# Polar metabolites of the uninjured tail tip in Xenopus tropicalis tadpoles (positive-ion HILIC)

Tadpoles of Xenopus tropicalis at stages 41–43 were anesthetized, and the posterior 500 µm of the intact tail was cut off and pooled from 25 animals per sample. These tips serve as the uninjured reference in a study of tail regeneration, which Xenopus tadpoles can fully accomplish. Polar metabolites were measured by targeted HILIC LC-MS/MS in positive-ion mode.

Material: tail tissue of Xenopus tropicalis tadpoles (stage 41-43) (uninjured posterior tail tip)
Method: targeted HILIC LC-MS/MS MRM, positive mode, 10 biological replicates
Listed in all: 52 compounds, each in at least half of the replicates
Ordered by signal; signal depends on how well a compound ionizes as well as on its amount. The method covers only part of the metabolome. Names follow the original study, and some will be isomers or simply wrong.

Betaine
CAR 2:0
Choline
Adenosine
Putrescine
Glutamic acid
DOPA
UMP
Cadaverine
Dimethylarginine
Creatine
Glycerophosphocholine
Carnitine
Arginine
Lysine
N6,N6,N6-Trimethyllysine
Aspartic acid
Nicotinamide
Tyrosine
Phenylalanine
Serine
Glutamine
Taurocyamine
Leucine or Norleucine
Cytidine
Spermidine
Pyroglutamic acid
Inosine
Proline
2-Aminobutyric acid
Threonine
Asparagine
Ornithine
Tryptophan
N-Acetylarginine
Guanine
Alanine
Guanosine
Isovalerylcarnitine
Uridine
Isoleucine or Alloisoleucine
Valine
7-Methylguanine
Hydroxyproline
FAD
Trigonelline
S-Methylcysteine
2'-Deoxycytidine
Carnosine
Methionine sulfoxide
1-Methyladenosine
5'-Methylthioadenosine

Betaine, acetylcarnitine and choline dominate the signal, pointing to osmolytes and the carnitine shuttle for fatty-acid oxidation. Intensities come from different multiple-reaction-monitoring transitions, so rank partly reflects how well each compound ionizes and not only how much is present.